# Ovis aries JEQ12_002227 Arp2/3 complex 34 kDa subunit

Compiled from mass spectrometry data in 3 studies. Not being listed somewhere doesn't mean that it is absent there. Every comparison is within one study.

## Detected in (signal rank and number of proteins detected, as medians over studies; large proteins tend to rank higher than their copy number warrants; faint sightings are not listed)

- lymphatic muscle cells — no. 190 of 770 (1 study)
- liver — no. 720 of 4800 (1 study)

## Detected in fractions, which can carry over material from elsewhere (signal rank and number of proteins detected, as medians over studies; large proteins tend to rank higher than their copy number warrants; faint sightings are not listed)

- amniotic epithelial cells, microvesicle-depleted culture medium — no. 280 of 2100 (1 study)
- amniotic epithelial cells, culture medium — no. 410 of 2400 (1 study)